Title: Gallus gallus Phosphatidylinositol-3,4,5-trisphosphate dependent Rac exchange factor 1 (PREX1)

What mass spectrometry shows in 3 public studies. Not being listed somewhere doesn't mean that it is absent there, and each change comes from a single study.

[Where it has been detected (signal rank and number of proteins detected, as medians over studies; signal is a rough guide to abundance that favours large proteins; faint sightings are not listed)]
- DT40 cells; no. 1300 of 5100 (2 studies, 1200 to 1500)
- bursa of Fabricius (Gallus gallus with Reticuloendotheliosis virus); no. 1800 of 5600 (1 study)

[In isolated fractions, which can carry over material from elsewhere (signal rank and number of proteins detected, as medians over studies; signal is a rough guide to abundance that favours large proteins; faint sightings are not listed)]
- DT40 cells, chromatin; no. 650 of 4200 (1 study)